## Scube2, Signal peptide, CUB and EGF-like domain-containing protein 2 in Mus musculus

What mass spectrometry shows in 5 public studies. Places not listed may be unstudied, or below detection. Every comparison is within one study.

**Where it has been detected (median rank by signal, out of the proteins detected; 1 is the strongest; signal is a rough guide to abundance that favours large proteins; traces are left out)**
* cerebrospinal fluid | rank 1700 of 2800 (1 study)
* lung | rank 4900 of 9100 (3 studies, 4400 to 6600)

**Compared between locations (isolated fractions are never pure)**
* Mus musculus nuclear extract | lung vs liver, ZT7 | quantified only in Lung ZT7 (n=3)
* Mus musculus nuclear extract | lung vs liver, ZT10 | quantified only in Lung ZT10 (n=3)